## Bacillus subtilis mecA Adapter protein MecA 1 [P37958]

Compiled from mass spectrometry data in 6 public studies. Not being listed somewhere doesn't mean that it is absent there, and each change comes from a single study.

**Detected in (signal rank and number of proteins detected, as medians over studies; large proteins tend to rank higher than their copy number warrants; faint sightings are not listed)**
cultured cells; no. 820 of 1700 (4 studies, 700 to 1100)
pellicle biofilm; no. 1000 of 2500 (1 study)

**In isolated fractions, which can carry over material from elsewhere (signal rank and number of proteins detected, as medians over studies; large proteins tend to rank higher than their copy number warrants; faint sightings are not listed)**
cultured cells, soluble fraction; no. 380 of 1700 (1 study)

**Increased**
subtilin-induced IsaA production (2 h) vs non-induced [cytosolic fraction of Bacillus subtilis 168 carrying pRAG3::isaA grown in LB medium]: quantified only in IsaA induced (n=3)
3% ethanol (60 min) vs untreated [Bacillus subtilis PY79 wild-type cells]: 3.8× (n=3)
3% ethanol (60 min) vs untreated, in stressosome deletion strain [Bacillus subtilis PY79 cells with clean deletion of rsbRA-rsbS and all other stressosome components]: 4.7× (n=3)
3% ethanol (60 min) vs untreated, in rsbRA/rsbS stop-codon strain [Bacillus subtilis PY79 cells with stop codons in rsbRA and rsbS and deletion of other stressosome components]: 4.2× (n=3)
ymcA deletion vs wild type, before heat shock [Bacillus subtilis cultures grown in LB medium at 37 °C]: 3.1× (n=3)
ymcA deletion vs wild type, late exponential phase [Bacillus subtilis 168 cells grown in LB]: 4.4× (n=4)

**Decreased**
32 h vs 8 h of biofilm growth [pellicle biofilm of Bacillus subtilis NCIB 3610]: 1.9× (n=3)